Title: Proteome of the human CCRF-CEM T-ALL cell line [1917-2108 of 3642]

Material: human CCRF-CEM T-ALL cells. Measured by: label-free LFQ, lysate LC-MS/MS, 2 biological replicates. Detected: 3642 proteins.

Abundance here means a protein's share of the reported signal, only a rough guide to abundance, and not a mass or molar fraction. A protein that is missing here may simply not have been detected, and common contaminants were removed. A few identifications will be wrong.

1917. PRKD2/PRKD1/CDKL1/… – Serine/threonine-protein kinase D2 | 33 ppm
1918. AGK – Acylglycerol kinase, mitochondrial | 33 ppm
1919. MRPL39 – Large ribosomal subunit protein mL39 | 33 ppm
1920. ANXA5 – Annexin A5 | 33 ppm
1921. MRPL15 – Large ribosomal subunit protein uL15m | 33 ppm
1922. NCK1 – SH2/SH3 adapter protein NCK1 | 33 ppm
1923. CD7 – T-cell antigen CD7 | 33 ppm
1924. VPS28 – Vacuolar protein sorting-associated protein 28 homolog | 33 ppm
1925. NELFE – Negative elongation factor E | 33 ppm
1926. SCAF8 – SR-related and CTD-associated factor 8 | 33 ppm
1927. LRRC40 – Leucine-rich repeat-containing protein 40 | 33 ppm
1928. ALDH16A1 – Aldehyde dehydrogenase family 16 member A1 | 33 ppm
1929. IGBP1 – Immunoglobulin-binding protein 1 | 33 ppm
1930. EXOSC2 – Exosome complex component RRP4 | 33 ppm
1931. COPS7B – COP9 signalosome complex subunit 7b | 33 ppm
1932. NIT2 – Omega-amidase NIT2 | 33 ppm
1933. EIF2B2 – Translation initiation factor eIF2B subunit beta | 33 ppm
1934. HSD17B12 – Very-long-chain 3-oxoacyl-CoA reductase | 33 ppm
1935. CNOT9 – CCR4-NOT transcription complex subunit 9 | 33 ppm
1936. THOC5 – THO complex subunit 5 | 33 ppm
1937. POLE3 – DNA polymerase epsilon subunit 3 | 33 ppm
1938. RASAL3/DAB2IP/RASAL2 – RAS protein activator like-3 | 33 ppm
1939. CWF19L1 – CWF19-like protein 1 | 33 ppm
1940. AHCTF1 – Protein ELYS | 33 ppm
1941. PGP – Glycerol-3-phosphate phosphatase | 33 ppm
1942. NUDCD2 – NudC domain-containing protein 2 | 32 ppm
1943. ENDOD1 – Endonuclease domain-containing 1 protein | 32 ppm
1944. CCDC6 – Coiled-coil domain-containing protein 6 | 32 ppm
1945. CFAP20 – Cilia- and flagella-associated protein 20 | 32 ppm
1946. PPP3R1 – Calcineurin subunit B type 1 | 32 ppm
1947. AAGAB – Alpha- and gamma-adaptin-binding protein p34 | 32 ppm
1948. PIH1D1 – PIH1 domain-containing protein 1 | 32 ppm
1949. HACD3 – Very-long-chain (3R)-3-hydroxyacyl-CoA dehydratase 3 | 32 ppm
1950. LIG3 – DNA ligase 3 | 32 ppm
1951. DHCR7 – 7-dehydrocholesterol reductase | 32 ppm
1952. GCLM – Glutamate--cysteine ligase regulatory subunit | 32 ppm
1953. PPP4R3A – Serine/threonine-protein phosphatase 4 regulatory subunit 3A | 32 ppm
1954. BLM – RecQ-like DNA helicase BLM | 32 ppm
1955. ARIH1 – E3 ubiquitin-protein ligase ARIH1 | 32 ppm
1956. ZCCHC8 – Zinc finger CCHC domain-containing protein 8 | 32 ppm
1957. DNMT3A – DNA (cytosine-5)-methyltransferase 3A | 32 ppm
1958. SEC61B – Protein transport protein Sec61 subunit beta | 32 ppm
1959. SREK1 – Splicing regulatory glutamine/lysine-rich protein 1 | 32 ppm
1960. DDRGK1 – DDRGK domain-containing protein 1 | 32 ppm
1961. CPT2 – Carnitine O-palmitoyltransferase 2, mitochondrial | 32 ppm
1962. EIF2B5 – Translation initiation factor eIF2B subunit epsilon | 32 ppm
1963. YKT6 – Synaptobrevin homolog YKT6 | 31 ppm
1964. ZMYM2 – Zinc finger MYM-type protein 2 | 31 ppm
1965. SP1 – Transcription factor Sp1 | 31 ppm
1966. GMFB – Glia maturation factor beta | 31 ppm
1967. CTCF/CTCFL – Transcriptional repressor CTCF | 31 ppm
1968. DOHH – Deoxyhypusine hydroxylase | 31 ppm
1969. SCAMP2 – Secretory carrier-associated membrane protein 2 | 31 ppm
1970. TP53RK – EKC/KEOPS complex subunit TP53RK | 31 ppm
1971. RALA – Ras-related protein Ral-A | 31 ppm
1972. PGRMC2 – Membrane-associated progesterone receptor component 2 | 31 ppm
1973. HLA-C – HLA class I histocompatibility antigen, C alpha chain | 31 ppm
1974. ATP6V1G1 – V-type proton ATPase subunit G 1 | 31 ppm
1975. PUM1 – Pumilio homolog 1 | 31 ppm
1976. ZW10 – Centromere/kinetochore protein zw10 homolog | 31 ppm
1977. AP3B1/AP3B2 – AP-3 complex subunit beta-1 | 31 ppm
1978. SLC4A1AP – Kanadaptin | 31 ppm
1979. PLAA – Phospholipase A-2-activating protein | 31 ppm
1980. NKX2-5/NKX2-4/NKX2-1 – Homeobox protein Nkx-2.5 | 31 ppm
1981. DDX24 – ATP-dependent RNA helicase DDX24 | 31 ppm
1982. CLASP2 – CLIP-associating protein 2 | 31 ppm
1983. ICAM3 – Intercellular adhesion molecule 3 | 31 ppm
1984. AARSD1 – Alanyl-tRNA editing protein Aarsd1 | 31 ppm
1985. CDKN2AIP – CDKN2A-interacting protein | 31 ppm
1986. PYM1 – Partner of Y14 and mago | 31 ppm
1987. TTC4 – Tetratricopeptide repeat protein 4 | 31 ppm
1988. RNMT – mRNA cap guanine-N(7) methyltransferase | 30 ppm
1989. GPX1 – Glutathione peroxidase 1 | 30 ppm
1990. FTO – Alpha-ketoglutarate-dependent dioxygenase FTO | 30 ppm
1991. DCAF13 – DDB1- and CUL4-associated factor 13 | 30 ppm
1992. DIDO1 – Death-inducer obliterator 1 | 30 ppm
1993. AMPD2 – AMP deaminase 2 | 30 ppm
1994. TMED4 – Transmembrane emp24 domain-containing protein 4 | 30 ppm
1995. NEK9/MACROH2A2 – Serine/threonine-protein kinase Nek9 | 30 ppm
1996. RFTN1 – Raftlin | 30 ppm
1997. RGS10 – Regulator of G-protein signaling 10 | 30 ppm
1998. GCSH – Glycine cleavage system H protein, mitochondrial | 30 ppm
1999. SH3GLB1 – Endophilin-B1 | 30 ppm
2000. STAM – Signal transducing adapter molecule 1 | 30 ppm
2001. VCL – Vinculin | 30 ppm
2002. UBL5 – Ubiquitin-like protein 5 | 30 ppm
2003. PARN – Poly(A)-specific ribonuclease PARN | 30 ppm
2004. WDR70 – WD repeat-containing protein 70 | 30 ppm
2005. OGFOD1 – Prolyl 3-hydroxylase OGFOD1 | 30 ppm
2006. NDUFA6 – NADH dehydrogenase [ubiquinone] 1 alpha subcomplex subunit 6 | 30 ppm
2007. NDUFV2 – NADH dehydrogenase [ubiquinone] flavoprotein 2, mitochondrial | 30 ppm
2008. FMNL1/FMNL2 – Formin-like protein 1 | 30 ppm
2009. QKI – KH domain-containing RNA-binding protein QKI | 29 ppm
2010. NT5C2 – Cytosolic purine 5'-nucleotidase | 29 ppm
2011. SH3GLB2 – Endophilin-B2 | 29 ppm
2012. RHOH – Rho-related GTP-binding protein RhoH | 29 ppm
2013. RAB10 – Ras-related protein Rab-10 | 29 ppm
2014. HSDL2 – Hydroxysteroid dehydrogenase-like protein 2 | 29 ppm
2015. ROMO1 – Reactive oxygen species modulator 1 | 29 ppm
2016. LEO1 – RNA polymerase-associated protein LEO1 | 29 ppm
2017. TMX2 – Thioredoxin-related transmembrane protein 2 | 29 ppm
2018. CSTF2 – Cleavage stimulation factor subunit 2 | 29 ppm
2019. PPAN – Suppressor of SWI4 1 homolog | 29 ppm
2020. KPNA6 – Importin subunit alpha-7 | 29 ppm
2021. BCAT2 – Branched-chain-amino-acid aminotransferase, mitochondrial | 29 ppm
2022. PAF1 – RNA polymerase II-associated factor 1 homolog | 29 ppm
2023. ATP6V1D – V-type proton ATPase subunit D | 29 ppm
2024. CHAF1A – Chromatin assembly factor 1 subunit A | 29 ppm
2025. POLR2G – DNA-directed RNA polymerase II subunit RPB7 | 29 ppm
2026. NAGK – N-acetyl-D-glucosamine kinase | 29 ppm
2027. SNX6/SNX32 – Sorting nexin-6 | 29 ppm
2028. ALDH2/ALDH1A1 – Aldehyde dehydrogenase, mitochondrial | 29 ppm
2029. PRIM2 – DNA primase large subunit | 29 ppm
2030. CMPK2 – UMP-CMP kinase 2, mitochondrial | 29 ppm
2031. CEBPZ – CCAAT/enhancer-binding protein zeta | 29 ppm
2032. HEXIM1 – Protein HEXIM1 | 29 ppm
2033. AAAS – Aladin | 29 ppm
2034. UBQLN2 – Ubiquilin-2 | 29 ppm
2035. EMC1 – ER membrane protein complex subunit 1 | 29 ppm
2036. EPS15 – Epidermal growth factor receptor substrate 15 | 29 ppm
2037. MRE11 – Double-strand break repair protein MRE11 | 29 ppm
2038. PTCD3 – Small ribosomal subunit protein mS39 | 29 ppm
2039. ERLIN1 – Erlin-1 | 29 ppm
2040. BDH2 – Dehydrogenase/reductase SDR family member 6 | 29 ppm
2041. ZMYM3 – Zinc finger MYM-type protein 3 | 28 ppm
2042. RNF126 – E3 ubiquitin-protein ligase RNF126 | 28 ppm
2043. LIMS1/LIMS3 – LIM and senescent cell antigen-like-containing domain protein 1 | 28 ppm
2044. ZPR1 – Zinc finger protein ZPR1 | 28 ppm
2045. CD3G – T-cell surface glycoprotein CD3 gamma chain | 28 ppm
2046. GIGYF2 – GRB10-interacting GYF protein 2 | 28 ppm
2047. EXOSC9 – Exosome complex component RRP45 | 28 ppm
2048. CHRAC1 – Chromatin accessibility complex protein 1 | 28 ppm
2049. PCID2 – PCI domain-containing protein 2 | 28 ppm
2050. CMTR1 – Cap-specific mRNA (nucleoside-2'-O-)-methyltransferase 1 | 28 ppm
2051. RELA – Transcription factor p65 | 28 ppm
2052. XAB2 – Pre-mRNA-splicing factor SYF1 | 28 ppm
2053. WDR74 – WD repeat-containing protein 74 | 28 ppm
2054. PRKCQ – Protein kinase C theta type | 28 ppm
2055. IVD – Isovaleryl-CoA dehydrogenase, mitochondrial | 28 ppm
2056. ZNRD2 – Protein ZNRD2 | 28 ppm
2057. LIMK2 – LIM domain kinase 2 | 28 ppm
2058. ARFGAP1 – ADP-ribosylation factor GTPase-activating protein 1 | 28 ppm
2059. UBE2A – Ubiquitin-conjugating enzyme E2 A | 28 ppm
2060. SLC25A12 – Electrogenic aspartate/glutamate antiporter SLC25A12, mitochondrial | 28 ppm
2061. GABPA – GA-binding protein alpha chain | 28 ppm
2062. SUMF2 – Inactive C-alpha-formylglycine-generating enzyme 2 | 28 ppm
2063. HSBP1 – Heat shock factor-binding protein 1 | 28 ppm
2064. UFL1 – E3 UFM1-protein ligase 1 | 28 ppm
2065. AFG3L2/ANK2 – Mitochondrial inner membrane m-AAA protease component AFG3L2 | 28 ppm
2066. TRNT1 – CCA tRNA nucleotidyltransferase 1, mitochondrial | 28 ppm
2067. ALDOC – Fructose-bisphosphate aldolase C | 28 ppm
2068. RNF2 – E3 ubiquitin-protein ligase RING2 | 28 ppm
2069. DCTN4 – Dynactin subunit 4 | 28 ppm
2070. PM20D2 – Xaa-Arg dipeptidase | 28 ppm
2071. TRMT1L – tRNA (guanine(27)-N(2))-dimethyltransferase | 28 ppm
2072. PRPSAP1 – Phosphoribosyl pyrophosphate synthase-associated protein 1 | 28 ppm
2073. LIMD2 – LIM domain-containing protein 2 | 28 ppm
2074. ADI1 – Acireductone dioxygenase | 28 ppm
2075. COASY – Bifunctional coenzyme A synthase | 28 ppm
2076. RPRD2 – Regulation of nuclear pre-mRNA domain-containing protein 2 | 28 ppm
2077. ALDH4A1 – Delta-1-pyrroline-5-carboxylate dehydrogenase, mitochondrial | 28 ppm
2078. SLC7A1/SLC7A2 – High affinity cationic amino acid transporter 1 | 28 ppm
2079. EDC3 – Enhancer of mRNA-decapping protein 3 | 28 ppm
2080. POLR1A – DNA-directed RNA polymerase I subunit RPA1 | 28 ppm
2081. USP47 – Ubiquitin carboxyl-terminal hydrolase 47 | 28 ppm
2082. PPHLN1 – Periphilin-1 | 28 ppm
2083. PSMB10 – Proteasome subunit beta type-10 | 28 ppm
2084. EZH2 – Histone-lysine N-methyltransferase EZH2 | 28 ppm
2085. ARFIP1 – Arfaptin-1 | 28 ppm
2086. POLE – DNA polymerase epsilon catalytic subunit A | 28 ppm
2087. GTPBP1 – GTP-binding protein 1 | 27 ppm
2088. RRP7A/RRP7BP – Ribosomal RNA-processing protein 7 homolog A | 27 ppm
2089. ARHGAP15 – Rho GTPase-activating protein 15 | 27 ppm
2090. RRP12 – RRP12-like protein | 27 ppm
2091. BIN1 – Myc box-dependent-interacting protein 1 | 27 ppm
2092. MYH14 – Myosin-14 | 27 ppm
2093. CIAO2B – Cytosolic iron-sulfur assembly component 2B | 27 ppm
2094. TCF12/TCF4 – Transcription factor 12 | 27 ppm
2095. SLC25A1 – Tricarboxylate transport protein, mitochondrial | 27 ppm
2096. BRK1 – Protein BRICK1 | 27 ppm
2097. DR1 – Protein Dr1 | 27 ppm
2098. C11orf54 – Ester hydrolase C11orf54 | 27 ppm
2099. NUBP2 – Cytosolic Fe-S cluster assembly factor NUBP2 | 27 ppm
2100. PTRH2 – Peptidyl-tRNA hydrolase 2, mitochondrial | 27 ppm
2101. ARAF – Serine/threonine-protein kinase A-Raf | 27 ppm
2102. FKBP15 – FK506-binding protein 15 | 27 ppm
2103. DHX16 – Pre-mRNA-splicing factor ATP-dependent RNA helicase DHX16 | 27 ppm
2104. ZNF330 – Zinc finger protein 330 | 27 ppm
2105. GSK3B – Glycogen synthase kinase-3 beta | 27 ppm
2106. SARS2 – Serine--tRNA ligase, mitochondrial | 27 ppm
2107. MOGS – Mannosyl-oligosaccharide glucosidase | 27 ppm
2108. CHMP5 – Charged multivesicular body protein 5 | 27 ppm